== creA Protein CreA in Escherichia coli [P0AE91] ==

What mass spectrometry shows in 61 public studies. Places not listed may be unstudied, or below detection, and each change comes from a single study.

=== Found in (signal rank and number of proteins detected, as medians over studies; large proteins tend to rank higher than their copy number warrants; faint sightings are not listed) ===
  cultured cells (Escherichia coli with Escherichia virus T7) | no. 820 of 2700 (1 study)
  cultured cells | no. 860 of 1900 (52 studies, middle half 710 to 1000)
  cultured cells (Escherichia coli with Escherichia phage hildybeyeler) | no. 1000 of 2400 (1 study)
  cultured cells (Escherichia coli with Eggerthella lenta) | no. 810 of 1300 (1 study)
  cultured cells (Escherichia coli with Piromyces finnis) | no. 1100 of 1600 (1 study)
  biofilm | no. 1400 of 2100 (2 studies, 1200 to 1600)

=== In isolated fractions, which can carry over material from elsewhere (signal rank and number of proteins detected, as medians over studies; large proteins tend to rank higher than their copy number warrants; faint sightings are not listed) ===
  cultured cells, insoluble fraction | no. 220 of 2100 (1 study)
  cultured cells, extracellular vesicles | no. 120 of 580 (1 study)

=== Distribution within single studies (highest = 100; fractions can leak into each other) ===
  fractions of cultured cells: membrane vesicles, gradient fraction 4 100, membrane vesicles, gradient fraction 2 92, membrane vesicles, gradient fraction 3 91, membrane vesicles, gradient fraction 5 79, down to membrane vesicles, gradient fraction 8 51

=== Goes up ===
  TMN-selected variant TMN_2 vs parental strain, both water controls [biofilms of Escherichia coli variant TMN_2 derived from strain Ec1655 vs biofilms of Escherichia coli strain Ec1655]: 2.8× (n=4)
  editing-deficient IleRS vs wild-type IleRS, both with clpB deletion and valine added [Escherichia coli K-12 cells]: 1.5× (n=4)
  editing-deficient IleRS vs wild-type IleRS, both with clpB deletion and norvaline added [Escherichia coli K-12 cells]: 1.7× (n=4)
  periplasmic hGH production (DsbA signal peptide) vs empty vector [Escherichia coli W3110 Δrha cells carrying a rhamnose-inducible expression vector, grown in LB]: 1.9× (n=3)
  periplasmic hGH production (OmpA signal peptide) vs empty vector [Escherichia coli W3110 Δrha cells carrying a rhamnose-inducible expression vector, grown in LB]: 2.3× (n=3)
  sdsR deletion vs wild type [Escherichia coli K-12 MG1655 cells grown in Gutnick minimal medium and nitrogen-starved for 24 h]: 1.3× (n=3)
  hfq deletion vs wild type [Escherichia coli K-12 MG1655 cells grown in Gutnick minimal medium and nitrogen-starved for 24 h]: 1.7× (n=3)
  nitroxoline-resistant mutant M10 vs wild type [Escherichia coli ATCC 25922 grown to early stationary phase in Mueller-Hinton broth]: 1.7× (n=4)
  K4M* strain vs K4e parental strain [engineered formatotrophic Escherichia coli K4 strains]: 3.3× (n=3)
  evolved K4Me1 vs K4e parental strain [engineered formatotrophic Escherichia coli K4 strains]: 3× (n=3)
  evolved K4Me2 vs K4e parental strain [engineered formatotrophic Escherichia coli K4 strains]: 2.8× (n=3)
  EPEC-1 TirAA infection (2 h) vs uninfected [human SNU-C5 colorectal cancer cells]: 18× (n=2)

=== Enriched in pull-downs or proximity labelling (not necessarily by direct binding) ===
  DXPS-ABP 1 adduct pull-down vs biotin control [pull-downs from Escherichia coli MG1655 lysate with immobilized DXPS-ABP 1 adducts]: 3.5× (n=3, technical repeats)